Peptidyl-prolyl cis-trans isomerase E (A8KAM9) in Homo sapiens

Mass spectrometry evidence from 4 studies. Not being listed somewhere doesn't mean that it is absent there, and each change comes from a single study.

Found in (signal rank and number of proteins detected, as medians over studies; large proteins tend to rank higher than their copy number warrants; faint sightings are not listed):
- T2 cells	rank 1300 of 4700 (1 study)
- T24 cells	rank 2400 of 5700 (1 study)
- AML cells	rank 3200 of 5700 (1 study)
- gingival fibroblasts (Homo sapiens with Human alphaherpesvirus 1)	rank 3000 of 5200 (1 study)